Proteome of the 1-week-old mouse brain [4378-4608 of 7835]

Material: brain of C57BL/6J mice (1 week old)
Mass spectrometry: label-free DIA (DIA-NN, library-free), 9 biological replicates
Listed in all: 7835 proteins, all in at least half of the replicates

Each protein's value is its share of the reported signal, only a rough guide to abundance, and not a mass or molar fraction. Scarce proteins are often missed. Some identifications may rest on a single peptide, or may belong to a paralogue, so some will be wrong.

4378. Faim Fas apoptotic inhibitory molecule 1; 17 ppm
4379. Ubxn4 UBX domain-containing protein 4; 17 ppm
4380. Parva Alpha-parvin; 17 ppm
4381. Abcb1a ATP-dependent translocase ABCB1; 17 ppm
4382. Ahctf1 Protein ELYS; 17 ppm
4383. Zmym4 Zinc finger MYM-type protein 4; 17 ppm
4384. Plscr3 Phospholipid scramblase 3; 17 ppm
4385. Tarbp2 RISC-loading complex subunit TARBP2; 17 ppm
4386. Scg5 Neuroendocrine protein 7B2; 17 ppm
4387. Tmem87a Transmembrane protein 87A; 17 ppm
4388. Macrod1 ADP-ribose glycohydrolase MACROD1; 17 ppm
4389. Cldnd1 Claudin domain-containing protein 1; 17 ppm
4390. Mcam Cell surface glycoprotein MUC18; 17 ppm
4391. Usp8 Ubiquitin carboxyl-terminal hydrolase 8; 17 ppm
4392. Coro2a Coronin-2A; 17 ppm
4393. Rtl8c Cxx1c protein; 17 ppm
4394. Washc4 WASH complex subunit 4; 17 ppm
4395. Mtmr6 Phosphatidylinositol-3,5-bisphosphate 3-phosphatase MTMR6; 17 ppm
4396. Scpep1 Retinoid-inducible serine carboxypeptidase; 17 ppm
4397. Dmxl1 DmX-like protein 1; 17 ppm
4398. Ssr3 Translocon-associated protein subunit gamma; 17 ppm
4399. Ksr1 Kinase suppressor of Ras 1; 17 ppm
4400. B2m Beta-2-microglobulin; 17 ppm
4401. Bad Bcl2-associated agonist of cell death; 17 ppm
4402. Mrpl15 Large ribosomal subunit protein uL15m; 17 ppm
4403. Dpp9 Dipeptidyl peptidase 9; 17 ppm
4404. Paox Peroxisomal N(1)-acetyl-spermine/spermidine oxidase; 17 ppm
4405. Sv2c Synaptic vesicle glycoprotein 2C; 17 ppm
4406. Tsc22d2 TSC22 domain family protein 2; 17 ppm
4407. Scaper S phase cyclin A-associated protein in the ER; 17 ppm
4408. Prrc2b Protein PRRC2B; 17 ppm
4409. Cdk9 Cyclin-dependent kinase 9; 17 ppm
4410. Abcb4 Phosphatidylcholine translocator ABCB4; 17 ppm
4411. Chn2 Beta-chimaerin; 17 ppm
4412. Mrpl10 Large ribosomal subunit protein uL10m; 17 ppm
4413. Ppp1r18 Phostensin; 17 ppm
4414. Pggt1b Geranylgeranyl transferase type-1 subunit beta; 17 ppm
4415. Bod1 Biorientation of chromosomes in cell division protein 1; 17 ppm
4416. Nip7 60S ribosome subunit biogenesis protein NIP7 homolog; 17 ppm
4417. Wasf2 Actin-binding protein WASF2; 17 ppm
4418. Oplah 5-oxoprolinase; 17 ppm
4419. Urm1 Ubiquitin-related modifier 1; 16 ppm
4420. Vps41 Vacuolar protein sorting-associated protein 41 homolog; 16 ppm
4421. Psme3ip1 PSME3-interacting protein; 16 ppm
4422. Fam193a Protein FAM193A; 16 ppm
4423. Serpina1b Alpha-1-antitrypsin 1-2; 16 ppm
4424. Ctdp1 RNA polymerase II subunit A C-terminal domain phosphatase; 16 ppm
4425. Atpaf2 ATP synthase mitochondrial F1 complex assembly factor 2; 16 ppm
4426. Gfer FAD-linked sulfhydryl oxidase ALR; 16 ppm
4427. Fbxw11 F-box/WD repeat-containing protein 11; 16 ppm
4428. Fgg Fibrinogen gamma chain; 16 ppm
4429. Ythdc2 3'-5' RNA helicase YTHDC2; 16 ppm
4430. Pals1 Protein PALS1; 16 ppm
4431. Jak1 Tyrosine-protein kinase JAK1; 16 ppm
4432. Sdf2l1 Stromal cell-derived factor 2-like protein 1; 16 ppm
4433. Vps13a Intermembrane lipid transfer protein VPS13A; 16 ppm
4434. Rims4 Regulating synaptic membrane exocytosis protein 4; 16 ppm
4435. Erg28 Ergosterol biosynthetic protein 28 homolog; 16 ppm
4436. Cox20 Cytochrome c oxidase assembly protein COX20, mitochondrial; 16 ppm
4437. Dhdh Trans-1,2-dihydrobenzene-1,2-diol dehydrogenase; 16 ppm
4438. Nfyc Nuclear transcription factor Y subunit gamma; 16 ppm
4439. Sdr39u1 Epimerase family protein SDR39U1; 16 ppm
4440. Entpd2 Ectonucleoside triphosphate diphosphohydrolase 2; 16 ppm
4441. Jmy Junction-mediating and -regulatory protein; 16 ppm
4442. Akt2 RAC-beta serine/threonine-protein kinase; 16 ppm
4443. Rab24 Ras-related protein Rab-24; 16 ppm
4444. Taf15 TAF15 RNA polymerase II, TATA box binding protein (TBP)-associated factor; 16 ppm
4445. Q9CYS6 Uncharacterized protein C2orf72 homolog; 16 ppm
4446. Arhgap5 Rho GTPase-activating protein 5; 16 ppm
4447. Sco1 Protein SCO1 homolog, mitochondrial; 16 ppm
4448. Arhgap25 Rho GTPase-activating protein 25; 16 ppm
4449. Nup107 Nuclear pore complex protein Nup107; 16 ppm
4450. Q9D7E4 UPF0449 protein C19orf25 homolog; 16 ppm
4451. Commd10 COMM domain-containing protein 10; 16 ppm
4452. Ipo11 Importin-11; 16 ppm
4453. Slc6a6 Sodium- and chloride-dependent taurine transporter; 16 ppm
4454. Scn7a Sodium channel protein type 7 subunit alpha; 16 ppm
4455. Fcho2 F-BAR domain only protein 2; 16 ppm
4456. Zfand6 AN1-type zinc finger protein 6; 16 ppm
4457. Sgsm3 Small G protein signaling modulator 3; 16 ppm
4458. Ptprg Receptor-type tyrosine-protein phosphatase gamma; 16 ppm
4459. Ube2f NEDD8-conjugating enzyme UBE2F; 16 ppm
4460. Wdr12 Ribosome biogenesis protein WDR12; 16 ppm
4461. Trir Telomerase RNA component interacting RNase; 16 ppm
4462. Ppp4r3a Serine/threonine-protein phosphatase 4 regulatory subunit 3A; 16 ppm
4463. Vangl2 Vang-like protein 2; 16 ppm
4464. Cdk5rap3 CDK5 regulatory subunit-associated protein 3; 16 ppm
4465. Gatad2a Transcriptional repressor p66 alpha; 16 ppm
4466. Wipf2 WAS/WASL-interacting protein family member 2; 16 ppm
4467. Pdlim4 PDZ and LIM domain protein 4; 16 ppm
4468. Mrc1 Macrophage mannose receptor 1; 16 ppm
4469. Atp2b3 Calcium-transporting ATPase; 16 ppm
4470. Pik3r4 Phosphoinositide 3-kinase regulatory subunit 4; 16 ppm
4471. Vps8 Vacuolar protein sorting-associated protein 8 homolog; 16 ppm
4472. Mettl9 Protein-L-histidine N-pros-methyltransferase; 16 ppm
4473. Slc24a2 Sodium/potassium/calcium exchanger 2; 16 ppm
4474. Rbms1 RNA-binding motif, single-stranded-interacting protein 1; 16 ppm
4475. Stx5 Syntaxin-5; 16 ppm
4476. Ptpn2 Tyrosine-protein phosphatase non-receptor type 2; 16 ppm
4477. Rpp25l Ribonuclease P protein subunit p25-like protein; 16 ppm
4478. Atp8a2 Phospholipid-transporting ATPase IB; 16 ppm
4479. Isca1 Iron-sulfur cluster assembly 1 homolog, mitochondrial; 16 ppm
4480. Phax Phosphorylated adapter RNA export protein; 16 ppm
4481. Ap1s2 AP-1 complex subunit sigma-2; 16 ppm
4482. Senp1 Sentrin-specific protease 1; 16 ppm
4483. Dvl3 Segment polarity protein dishevelled homolog DVL-3; 16 ppm
4484. Hspg2 Basement membrane-specific heparan sulfate proteoglycan core protein; 16 ppm
4485. Arhgef1 Rho guanine nucleotide exchange factor 1; 16 ppm
4486. Slc35b2 Adenosine 3'-phospho 5'-phosphosulfate transporter 1; 16 ppm
4487. Traf3 TNF receptor-associated factor 3; 16 ppm
4488. Eln Elastin; 16 ppm
4489. Dcun1d4 DCN1-like protein 4; 16 ppm
4490. Trim32 E3 ubiquitin-protein ligase TRIM32; 16 ppm
4491. Man1a1 Mannosyl-oligosaccharide 1,2-alpha-mannosidase IA; 16 ppm
4492. Gtf2a2 Transcription initiation factor IIA subunit 2; 16 ppm
4493. Mt2 Metallothionein-2; 16 ppm
4494. Triap1 TP53-regulated inhibitor of apoptosis 1; 16 ppm
4495. Gmppa Mannose-1-phosphate guanylyltransferase regulatory subunit alpha; 16 ppm
4496. Coil Coilin; 16 ppm
4497. Cldn5 Claudin-5; 16 ppm
4498. Actl6b Actin-like protein 6B; 16 ppm
4499. Mki67 Proliferation marker protein Ki-67; 16 ppm
4500. Dpy19l1 Protein C-mannosyl-transferase DPY19L1; 16 ppm
4501. Atrn Attractin; 16 ppm
4502. Pik3c3 Phosphatidylinositol 3-kinase catalytic subunit type 3; 16 ppm
4503. Phf14 PHD finger protein 14; 16 ppm
4504. Guf1 Translation factor Guf1, mitochondrial; 16 ppm
4505. Ttc5 Tetratricopeptide repeat protein 5; 16 ppm
4506. Slc22a2 Solute carrier family 22 member 2; 16 ppm
4507. Gtf2e2 General transcription factor IIE subunit 2; 16 ppm
4508. Vtn Vitronectin; 16 ppm
4509. Spns1 Protein spinster homolog 1; 16 ppm
4510. Mgat5 Alpha-1,6-mannosylglycoprotein 6-beta-N-acetylglucosaminyltransferase A; 16 ppm
4511. Plxdc2 Plexin domain-containing protein 2; 16 ppm
4512. Arfip1 Arfaptin-1; 16 ppm
4513. Usp34 Ubiquitin carboxyl-terminal hydrolase 34; 16 ppm
4514. Mrc2 C-type mannose receptor 2; 16 ppm
4515. Skt Sickle tail protein; 16 ppm
4516. Elp5 Elongator complex protein 5; 16 ppm
4517. Glyctk Glycerate kinase; 16 ppm
4518. Wdr70 WD repeat-containing protein 70; 16 ppm
4519. Ctc1 CST complex subunit CTC1; 16 ppm
4520. Itih2 Inter-alpha-trypsin inhibitor heavy chain H2; 16 ppm
4521. Tk2 Thymidine kinase 2, mitochondrial; 16 ppm
4522. Champ1 Chromosome alignment-maintaining phosphoprotein 1; 16 ppm
4523. Parpbp PCNA-interacting partner; 16 ppm
4524. Txndc15 Thioredoxin domain-containing protein 15; 16 ppm
4525. Wdr33 pre-mRNA 3' end processing protein WDR33; 16 ppm
4526. Ccdc121rt1 Coiled-coil domain-containing 121, retrogene 1; 16 ppm
4527. Akap11 A kinase (PRKA) anchor protein 11; 16 ppm
4528. Pih1d1 PIH1 domain-containing protein 1; 16 ppm
4529. Heatr5b HEAT repeat-containing protein 5B; 16 ppm
4530. Shmt1 Serine hydroxymethyltransferase, cytosolic; 16 ppm
4531. Clcc1 Chloride channel CLIC-like protein 1; 16 ppm
4532. Lemd3 Inner nuclear membrane protein Man1; 16 ppm
4533. Cuedc1 CUE domain-containing protein 1; 16 ppm
4534. Xkr5 XK-related protein 5; 16 ppm
4535. Rassf2 Ras association domain-containing protein 2; 16 ppm
4536. Elfn2 Protein phosphatase 1 regulatory subunit 29; 16 ppm
4537. Ddc Aromatic-L-amino-acid decarboxylase; 16 ppm
4538. Leprotl1 Leptin receptor overlapping transcript-like 1; 16 ppm
4539. Ddx56 Probable ATP-dependent RNA helicase DDX56; 16 ppm
4540. Mpp3 MAGUK p55 subfamily member 3; 16 ppm
4541. Safb2 Scaffold attachment factor B2; 16 ppm
4542. Gstk1 Glutathione S-transferase kappa 1; 16 ppm
4543. Kctd5 BTB/POZ domain-containing protein KCTD5; 16 ppm
4544. Asf1a Histone chaperone ASF1A; 16 ppm
4545. Rrp12 RRP12-like protein; 16 ppm
4546. Acacb Acetyl-CoA carboxylase 2; 16 ppm
4547. Q9CYI0 Protein Njmu-R1; 16 ppm
4548. Trafd1 TRAF-type zinc finger domain-containing protein 1; 16 ppm
4549. Fam120b Constitutive coactivator of peroxisome proliferator-activated receptor gamma; 16 ppm
4550. Rmdn3 Regulator of microtubule dynamics protein 3; 16 ppm
4551. Rars2 Probable arginine--tRNA ligase, mitochondrial; 16 ppm
4552. Ormdl2 ORM1-like protein 2; 16 ppm
4553. Cpeb2 Cytoplasmic polyadenylation element-binding protein 2; 16 ppm
4554. Rasgrf2 Ras-specific guanine nucleotide-releasing factor 2; 16 ppm
4555. Pnkp Bifunctional polynucleotide phosphatase/kinase; 16 ppm
4556. Fat3 Protocadherin Fat 3; 16 ppm
4557. Ddx3y ATP-dependent RNA helicase DDX3Y; 16 ppm
4558. Serf2 Small EDRK-rich factor 2; 16 ppm
4559. Sipa1l3 Signal-induced proliferation-associated 1-like protein 3; 15 ppm
4560. Commd1 COMM domain-containing protein 1; 15 ppm
4561. Gspt2 Eukaryotic peptide chain release factor GTP-binding subunit ERF3B; 15 ppm
4562. Ccdc92 Coiled-coil domain-containing protein 92; 15 ppm
4563. Micu3 Calcium uptake protein 3, mitochondrial; 15 ppm
4564. Saal1 Protein SAAL1; 15 ppm
4565. Matn4 Matrilin-4; 15 ppm
4566. Sbno1 Protein strawberry notch homolog 1; 15 ppm
4567. Rtn4rl2 Reticulon-4 receptor-like 2; 15 ppm
4568. Shc3 SHC-transforming protein 3; 15 ppm
4569. Ptprk Receptor-type tyrosine-protein phosphatase kappa; 15 ppm
4570. Hk2 Hexokinase-2; 15 ppm
4571. Rpe Ribulose-phosphate 3-epimerase; 15 ppm
4572. Cntn4 Contactin-4; 15 ppm
4573. Shd SH2 domain-containing adapter protein D; 15 ppm
4574. Capn1 Calpain-1 catalytic subunit; 15 ppm
4575. Golga1 Golgin subfamily A member 1; 15 ppm
4576. Mtfp1 Mitochondrial fission process protein 1; 15 ppm
4577. Naa20 N-alpha-acetyltransferase 20; 15 ppm
4578. Fhip2a FHF complex subunit HOOK interacting protein 2A; 15 ppm
4579. Scrn2 Secernin-2; 15 ppm
4580. Cyp2a5 Cytochrome P450 2A5; 15 ppm
4581. Grik3 Glutamate receptor ionotropic, kainate 3; 15 ppm
4582. Dip2a Disco-interacting protein 2 homolog A; 15 ppm
4583. Oscp1 Protein OSCP1; 15 ppm
4584. Ncbp3 Nuclear cap-binding protein subunit 3; 15 ppm
4585. Lama3 Laminin subunit alpha-3; 15 ppm
4586. Decr2 Peroxisomal 2,4-dienoyl-CoA reductase [(3E)-enoyl-CoA-producing]; 15 ppm
4587. Trim10 Tripartite motif-containing protein 10; 15 ppm
4588. Nup88 Nuclear pore complex protein Nup88; 15 ppm
4589. Pltp Phospholipid transfer protein; 15 ppm
4590. Crybb1 Beta-crystallin B1; 15 ppm
4591. Ppil3 Peptidyl-prolyl cis-trans isomerase-like 3; 15 ppm
4592. Tpd52l1 Tumor protein D53; 15 ppm
4593. Trmt1 tRNA (guanine(26)-N(2))-dimethyltransferase; 15 ppm
4594. Zdhhc5 Palmitoyltransferase ZDHHC5; 15 ppm
4595. Dipk1b Divergent protein kinase domain 1B; 15 ppm
4596. Pag1 Phosphoprotein associated with glycosphingolipid-enriched microdomains 1; 15 ppm
4597. Ablim2 Actin-binding LIM protein 2; 15 ppm
4598. Tspyl4 Testis-specific Y-encoded-like protein 4; 15 ppm
4599. Rbm15 RNA-binding protein 15; 15 ppm
4600. Cacng4 Voltage-dependent calcium channel gamma-4 subunit; 15 ppm
4601. Slc12a4 Solute carrier family 12 member 4; 15 ppm
4602. Ca11 Carbonic anhydrase-related protein 11; 15 ppm
4603. Morf4l2 Mortality factor 4-like protein 2; 15 ppm
4604. Slc6a7 Sodium-dependent proline transporter; 15 ppm
4605. Rgs3 Regulator of G-protein signaling 3; 15 ppm
4606. Tmem263 Transmembrane protein 263; 15 ppm
4607. Fcsk L-fucose kinase; 15 ppm
4608. Polr2f DNA-directed RNA polymerases I, II, and III subunit RPABC2; 15 ppm